PRELI domain-containing protein, putative (PF3D7_1324400), Plasmodium falciparum [Q8IE73]

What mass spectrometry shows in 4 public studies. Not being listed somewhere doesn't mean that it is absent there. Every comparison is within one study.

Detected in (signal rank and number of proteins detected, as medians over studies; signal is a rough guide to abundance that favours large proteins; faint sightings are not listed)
cultured cells (Plasmodium falciparum with Homo sapiens)  #1000 of 2500 (1 study)
stage V gametocytes  #1200 of 2300 (1 study)
cultured cells  #1900 of 3800 (2 studies, 1400 to 2300)
gametocytes  #2100 of 4300 (1 study)